gldc glycine dehydrogenase (aminomethyl-transferring) in Danio rerio

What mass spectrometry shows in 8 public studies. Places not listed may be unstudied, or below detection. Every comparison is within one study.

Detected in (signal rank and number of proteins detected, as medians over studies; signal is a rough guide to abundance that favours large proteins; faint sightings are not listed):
* liver  #260 of 3000 (2 studies, 120 to 400)
* gut  #280 of 480 (1 study)
* gastrointestinal tract  #960 of 1700 (1 study)
* PAC2 cells  #2200 of 6400 (1 study)
* larva  #2300 of 6000 (1 study)
* sperm  #2300 of 4700 (1 study)
* larval trunk  #3400 of 6800 (1 study)

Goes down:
* day 28 (late stationary phase) vs day 4 (early exponential phase) [zebrafish PAC2 embryonic cell line cultured cells]: 1.7× (n=3)

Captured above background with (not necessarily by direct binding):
* AHA-labeled (4 mM, 48 h) vs unlabeled control [BONCAT (DBCO-agarose click) pull-downs from whole zebrafish larvae]: 3.9× (n=3)